## Homo sapiens TACC3, Transforming acidic coiled-coil-containing protein 3 [Q9Y6A5] (entries 1 to 244 of 734)

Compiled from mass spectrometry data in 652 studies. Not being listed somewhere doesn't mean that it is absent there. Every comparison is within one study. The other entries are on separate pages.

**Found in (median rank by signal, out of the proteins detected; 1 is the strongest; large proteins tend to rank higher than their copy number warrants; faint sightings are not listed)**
- 2-cell embryo	#540 of 6100 (1 study)
- OCI cells	#500 of 2900 (1 study)
- NALM-6 cells	#850 of 8100 (1 study)
- U1 cells (Homo sapiens with Human immunodeficiency virus 1)	#770 of 6400 (1 study)
- RC-K8 cells	#900 of 7800 (1 study)
- ovarian clear cell carcinoma cells	#860 of 6100 (1 study)
- neutrophils	#650 of 3200 (3 studies, 310 to 2000)
- KBM-7 cells	#1000 of 7500 (1 study)
- T-ALL cells	#1100 of 7500 (1 study)
- embryoid bodies	#1100 of 7200 (1 study)
- 1321N1 cells	#1500 of 11000 (1 study)
- HPAC cells	#1100 of 6100 (1 study)
- pluripotent stem cells	#1100 of 5600 (1 study)
- OCI-Ly1 cells	#1300 of 7900 (1 study)
- AC16 cells (Homo sapiens with Severe acute respiratory syndrome coronavirus 2)	#1000 of 4400 (1 study)
- SKM-1 cells	#1200 of 6000 (1 study)
- germinal vesicle oocytes	#1200 of 6000 (1 study)
- MEL202 R625G-DEG cells	#1400 of 7900 (1 study)
- HAP1 cells	#1400 of 7000 (12 studies, middle half 990 to 1800)
- SNU-C5 cells (Homo sapiens with Escherichia coli)	#1600 of 9100 (1 study)
- A2780 cells	#1500 of 7600 (2 studies, 100 to 2800)
- MOLT-4 cells	#1300 of 5600 (2 studies, 1100 to 1400)
- stem cell-derived cerebral organoids	#1300 of 5600 (1 study)
- SNU-C5 cells	#1500 of 8000 (1 study)
- LM2 cells	#1500 of 7400 (1 study)
- embryonic stem cells	#1500 of 7200 (5 studies, 700 to 2200)
- HaCaT cells (Homo sapiens with Human alphaherpesvirus 1)	#1400 of 5800 (1 study)
- BT-20 cells	#1600 of 8100 (1 study)
- CD4+ T cells	#1600 of 7700 (3 studies, 1600 to 4900)
- BeWo b30 cells	#1200 of 4000 (1 study)
- U937 cells	#1400 of 5400 (6 studies, 850 to 2000)
- PL-21 cells	#1400 of 5700 (1 study)
- HFFF2 cells (Homo sapiens with Human betaherpesvirus 5)	#1600 of 6800 (1 study)
- HUVEC-CS cells	#1500 of 5900 (1 study)
- TEX cells	#1600 of 6800 (1 study)
- 22Rv1 cells	#1400 of 4900 (5 studies, 1300 to 2600)
- HCT-15 cells	#1500 of 5900 (2 studies, 530 to 2500)
- H9 embryonic stem cells	#1300 of 4600 (1 study)
- HL-60 cells	#1500 of 5500 (4 studies, 870 to 3000)
- OVCAR-8 cells	#1700 of 6600 (1 study)
- K562 cells	#1600 of 6100 (21 studies, middle half 1000 to 1900)
- KARPAS-45 cells	#1200 of 3400 (1 study)
- HK-2 cells (Homo sapiens with Severe acute respiratory syndrome coronavirus 2)	#1400 of 4300 (1 study)
- CCRF-CEM cells	#1300 of 3600 (1 study)
- memory T cells	#1600 of 5500 (1 study)
- NT2-D1 cells	#1500 of 4800 (1 study)
- SeAx cells	#1300 of 3500 (1 study)
- trophectoderm-like cells	#2000 of 8600 (1 study)
- cancer cell lines	#1800 of 6900 (2 studies, 1300 to 2300)
- colon cancer cells	#1700 of 6100 (1 study)
- induced pluripotent stem cells	#1900 of 7300 (18 studies, middle half 1300 to 2200)
- Hep3B2.1-7 cells	#1800 of 6600 (1 study)
- RPTEC/TERT1 cells	#1400 of 4000 (1 study)
- naive T cells	#1600 of 5400 (1 study)
- CHME3 cells	#1300 of 3800 (1 study)
- SK-OV-3 cells	#1400 of 3900 (3 studies, 590 to 3300)
- hCMEC/D3 cells	#1600 of 5500 (2 studies, 760 to 2500)
- naive pluripotent stem cells	#1500 of 4300 (1 study)
- HPB-ALL cells	#1300 of 3200 (1 study)
- SUP-T1 cells	#1300 of 3100 (1 study)
- H1299 cells	#1900 of 7300 (3 studies, 1100 to 3700)
- ALL-SIL cells	#1300 of 3300 (1 study)
- Flp-In T-REx 293 cells	#2100 of 8300 (1 study)
- Ishikawa cells	#1700 of 5400 (2 studies, 1300 to 2100)
- U2OS cells	#1900 of 6500 (14 studies, middle half 1600 to 2100)
- HGEK-16 gingival keratinocytes (Homo sapiens with Aggregatibacter aphrophilus with Aggregatibacter actinomycetemcomitans)	#1400 of 3300 (1 study)
- UT-7 cells	#1800 of 5900 (1 study)
- NT2 cells	#1900 of 6100 (2 studies, 530 to 3200)
- RKO cells	#2000 of 7100 (4 studies, 1600 to 2600)
- luminal progenitor cells	#1800 of 5800 (1 study)
- SNU-423 cells	#1900 of 6600 (1 study)
- Jurkat cells	#1800 of 5900 (18 studies, middle half 1600 to 2600)
- blood platelets	#1500 of 3700 (2 studies, 1200 to 1700)
- EOL-1 cells	#1900 of 5900 (1 study)
- 1BR3-hTERT cells	#2100 of 7400 (1 study)
- A549 cells (Homo sapiens with Simian adenovirus Y25 with Severe acute respiratory syndrome coronavirus 2)	#2000 of 6400 (1 study)
- MOLT-16 cells	#1400 of 3400 (1 study)
- HSB-2 cells	#1400 of 3300 (1 study)
- iPSC-derived microglia	#2000 of 6500 (1 study)
- LOUCY cells	#1500 of 3600 (1 study)
- SET-2 cells	#1900 of 5900 (1 study)
- conventional CD4+ T cells	#1400 of 3000 (1 study)
- P12-ICHIKAWA cells	#1400 of 3300 (1 study)
- MAST109 cells	#2300 of 8700 (1 study)
- T-REx-293 cells	#2100 of 7100 (2 studies)
- hematopoietic stem cells	#1500 of 3500 (1 study)
- GP2d cells	#2000 of 6200 (1 study)
- Ramos cells	#2000 of 6600 (3 studies, 1700 to 3100)
- blastocyst	#1900 of 5800 (1 study)
- CD34+ hematopoietic stem/progenitor cells	#2100 of 7000 (1 study)
- Panc-1 cells	#2000 of 6200 (6 studies, 490 to 4200)
- MDA-MB-231 cells	#2000 of 5800 (20 studies, middle half 1500 to 2200)
- ES-2 cells	#1800 of 4800 (1 study)
- testis	#2000 of 5700 (1 study)
- UM-UC-3 cells	#1900 of 5200 (1 study)
- MM6 cells	#2000 of 5900 (1 study)
- ME-1 cells	#2000 of 5800 (1 study)
- SCC13 cells	#1800 of 4400 (1 study)
- Mast97 cells	#2500 of 8700 (1 study)
- regulatory T cells	#1500 of 3100 (1 study)
- NCI-H929 cells	#2500 of 8500 (1 study)
- HEL cells	#2000 of 5500 (1 study)
- EGI-1 cells	#2100 of 5800 (1 study)
- osteosarcoma cells	#2300 of 7100 (1 study)
- iPSC-derived cardiomyocyte differentiation culture	#1800 of 4400 (1 study)
- Caki-1 cells	#1600 of 3400 (1 study)
- PLB-985 cells	#2100 of 5900 (1 study)
- Mono-Mac-6 cells	#2100 of 6000 (1 study)
- SW1990 cells	#2300 of 7000 (1 study)
- imBMEP-A cells	#1600 of 3500 (1 study)
- giant cell tumor of bone cells	#2300 of 7000 (1 study)
- HCT116 cells	#2100 of 5900 (24 studies, middle half 1800 to 2400)
- SIG-M5 cells	#2100 of 5800 (1 study)
- SUM159PT cells	#2200 of 6400 (3 studies, 1300 to 3500)
- H460 cells	#2300 of 6500 (1 study)
- MD55A3 cells	#2500 of 7700 (1 study)
- A1847 cells	#1900 of 4400 (1 study)
- THP-1 cells	#2200 of 6000 (11 studies, middle half 1400 to 2600)
- H1688 cells	#1300 of 2200 (1 study)
- LNCaP AI cells	#2300 of 6700 (1 study)
- monocytes	#1800 of 3900 (1 study)
- MM.1S cells	#2200 of 5900 (7 studies, 1100 to 3300)
- AC16 cells	#2300 of 6500 (2 studies)
- Huh7 cells (Homo sapiens with Severe acute respiratory syndrome coronavirus 2)	#2200 of 5900 (2 studies, 1900 to 2500)
- JJN-3 cells	#2600 of 8400 (1 study)
- WPMY-1 cells	#1600 of 3100 (1 study)
- 293T cells (Homo sapiens with Severe acute respiratory syndrome coronavirus 2)	#2500 of 7600 (1 study)
- AsPC-1 cells	#2400 of 6700 (1 study)
- lymphoma cell lines	#2800 of 9100 (1 study)
- 293T cells	#2500 of 7600 (1 study)
- mature monocyte-derived dendritic cells	#1800 of 3800 (1 study)
- SW620 cells	#2400 of 6800 (3 studies, 2100 to 3100)
- DU145 cells	#2300 of 6200 (2 studies, 2200 to 2400)
- fibroblasts (Homo sapiens with Murine respirovirus)	#2500 of 7300 (1 study)
- acute myeloid leukemia cells	#1900 of 4300 (1 study)
- AML cells	#2200 of 5700 (3 studies, 2200 to 3300)
- HGEK-16 gingival keratinocytes (Homo sapiens with Aggregatibacter aphrophilus)	#1700 of 3300 (1 study)
- urothelial cells (Homo sapiens with BK polyomavirus)	#2600 of 7500 (1 study)
- ChiPS4 cells	#1800 of 3900 (1 study)
- mature monocyte-derived dendritic cells (Homo sapiens with human herpesvirus 1)	#1800 of 3800 (1 study)
- HGEK-16 gingival keratinocytes	#1700 of 3100 (1 study)
- HEK293T cells	#2200 of 5500 (41 studies, middle half 1400 to 2500)
- SEM cells	#2700 of 8100 (1 study)
- ACHN cells	#1800 of 3400 (1 study)
- T24 cells	#2600 of 7700 (2 studies, 1200 to 4100)
- ML-2 cells	#2300 of 5800 (1 study)
- neural stem cells	#2800 of 8400 (2 studies, 2500 to 3100)
- LS180 cells	#3200 of 11000 (1 study)
- KM12 cells	#2500 of 6700 (1 study)
- Ewing sarcoma cells	#2600 of 7300 (1 study)
- HT-1080 cells	#2800 of 8200 (3 studies, 2200 to 4100)
- BLM cells	#2700 of 7700 (1 study)
- HEK293 cells	#2500 of 6600 (39 studies, middle half 2200 to 3300)
- DAOY cells	#2400 of 5900 (2 studies, 2200 to 2600)
- NCI-H1568 cells	#2600 of 7200 (1 study)
- KG-1a cells	#2400 of 6000 (1 study)
- OCI-AML5 cells	#2400 of 5900 (1 study)
- prostate cancer cells	#2400 of 5800 (2 studies, 640 to 4100)
- Caco-2 cells	#2600 of 6800 (3 studies, 2200 to 3500)
- iPS cells	#1900 of 3800 (4 studies, 1600 to 2700)
- urothelial cells	#2700 of 7500 (1 study)
- K029A cells	#2600 of 6600 (1 study)
- SK-N-BE(2) cells (Homo sapiens with Human alphaherpesvirus 3)	#2400 of 5600 (1 study)
- MRC-5 cells	#1900 of 3500 (1 study)
- Huh7 cells	#2700 of 7400 (9 studies, middle half 2000 to 3400)
- mature monocyte-derived dendritic cells (Homo sapiens with human herpesvirus 2)	#2000 of 3800 (1 study)
- JeKo-1 cells	#2400 of 5500 (1 study)
- A549-ACE2 cells (Homo sapiens with Severe acute respiratory syndrome coronavirus 2)	#2400 of 5700 (3 studies, 2300 to 3900)
- RS4;11 cells	#2400 of 5800 (1 study)
- monocyte-derived mature dendritic cells (Homo sapiens with Human alphaherpesvirus 2)	#2000 of 3900 (1 study)
- blood neutrophils	#2000 of 4000 (5 studies, 1600 to 2600)
- tumor pericytes	#2400 of 5600 (1 study)
- SKOV3-IP1 cells	#2600 of 6300 (1 study)
- Burkitt lymphoma tumor	#2300 of 4900 (1 study)
- Panc 10.05 cells	#2400 of 5500 (1 study)
- PANC-1 and stellate cell co-culture	#1500 of 2200 (1 study)
- NB4 cells	#2300 of 4900 (2 studies, 1900 to 2600)
- CD4+CCR6+ T cells	#2300 of 5000 (1 study)
- glioma stem cells	#3000 of 8500 (2 studies, 2200 to 3800)
- leukemic stem/progenitor cells	#2900 of 7800 (1 study)
- IMR-32 cells	#1800 of 3200 (1 study)
- HMC3 cells	#2900 of 8100 (2 studies, 1800 to 4100)
- peripheral blood mononuclear cells	#2600 of 6300 (3 studies, 2000 to 2700)
- LX-2 cells	#2800 of 7300 (2 studies, 2400 to 3200)
- LS1034 cells	#2900 of 7900 (1 study)
- HLE-B3 cells	#2200 of 4600 (1 study)
- MCF7 and T47D cells	#2800 of 7400 (1 study)
- HGEK-16 gingival keratinocytes (Homo sapiens with Aggregatibacter actinomycetemcomitans)	#1900 of 3300 (1 study)
- GAMG cells	#2800 of 7000 (2 studies, 2500 to 3000)
- OPM-2 cells	#3000 of 8100 (1 study)
- PEER cells	#1900 of 3400 (1 study)
- renal proximal tubular epithelial cells (Homo sapiens with BK polyomavirus)	#2900 of 7500 (1 study)
- trophoblast stem cells	#2200 of 4400 (1 study)
- SD-1 cells	#2500 of 5700 (1 study)
- HaCaT cells	#3100 of 8400 (3 studies, 1300 to 4700)
- KG-1 cells	#2600 of 6000 (1 study)
- mobilized peripheral blood CD34+ cells	#3100 of 8300 (1 study)
- A549-ACE2 cells	#2500 of 5700 (3 studies, 2200 to 3500)
- heart left ventricle	#1700 of 2500 (1 study)
- NLF cells	#2000 of 3600 (1 study)
- MDA-MB-231-LM2 cells	#2500 of 5600 (1 study)
- HMEC-1 cells	#2000 of 3300 (1 study)
- MFM223 and MDA-MB-231 cells	#2800 of 6900 (1 study)
- CD3+ T cells	#1900 of 3100 (1 study)
- NCI-H23 cells	#2700 of 6100 (2 studies, 1900 to 3400)
- MIA PaCa-2 cells	#2700 of 6100 (6 studies, 1700 to 4700)
- ERα-CALUX cells	#2400 of 4700 (1 study)
- podocytes	#1900 of 2900 (1 study)
- DLD-1 cells	#3300 of 8900 (3 studies, 2100 to 4700)
- monocyte-derived mature dendritic cells (Homo sapiens with Human alphaherpesvirus 1)	#2200 of 3900 (1 study)
- Huh-7 Lunet cells	#1800 of 2700 (1 study)
- OCI-AML2 cells	#2500 of 5200 (2 studies, 2200 to 2900)
- monocyte-derived mature dendritic cells	#2200 of 3900 (1 study)
- SH-SY5Y cells	#3100 of 8000 (10 studies, middle half 2700 to 3500)
- T cells	#2200 of 4100 (4 studies, 1100 to 2500)
- neural progenitor cells	#3000 of 7500 (2 studies, 2800 to 3300)
- SW48 cells	#2000 of 3400 (1 study)
- foreskin fibroblasts	#3000 of 7200 (1 study)
- hTERT RPE-1 cells	#3100 of 7800 (2 studies, 2900 to 3300)
- HEL92.1.7 cells	#2700 of 5800 (1 study)
- pancreatic cancer cell lines	#2100 of 3500 (1 study)
- THP-1 cells (Homo sapiens with Semliki Forest virus)	#2500 of 4900 (1 study)
- KCNR cells	#3300 of 8700 (1 study)
- soleus muscle	#2700 of 5800 (1 study)
- SU.86.86 cells	#3200 of 7900 (1 study)
- thymus	#2000 of 3100 (1 study)
- A375 cells	#2800 of 6200 (9 studies, middle half 1900 to 4000)
- cultured breast cell line	#3000 of 6900 (1 study)
- Caco-2 cells (Homo sapiens with Severe acute respiratory syndrome coronavirus 2)	#2500 of 4900 (3 studies, 2300 to 3500)
- HCCLM3 cells	#2800 of 5800 (1 study)
- MDA-MB-468 cells	#3000 of 6700 (3 studies, 2800 to 3100)
- Kasumi-1 cells	#2400 of 4500 (3 studies, 870 to 2500)
- iPSC-derived astrocytes (Homo sapiens with JC polyomavirus)	#3200 of 7600 (1 study)
- vertebra	#2800 of 5700 (1 study)
- bile duct	#2500 of 4600 (1 study)
- SaOS-2 cells	#3100 of 7000 (1 study)
- A549 cells	#3200 of 7300 (15 studies, middle half 2900 to 3800)
- HD-MB03 cells	#2400 of 4300 (2 studies, 2200 to 2700)
- HFFF-TERT fibroblasts (Homo sapiens with Vaccinia virus)	#3100 of 6900 (2 studies, 2400 to 3800)
- trophectoderm stem cells	#2000 of 3000 (1 study)
- peripheral blood leukocytes	#2400 of 4100 (1 study)
- NB1 cells	#3400 of 8300 (2 studies, 2400 to 4500)
- Caki-2 cells	#2100 of 3300 (1 study)
- A431/CCKBR cells	#2200 of 3500 (1 study)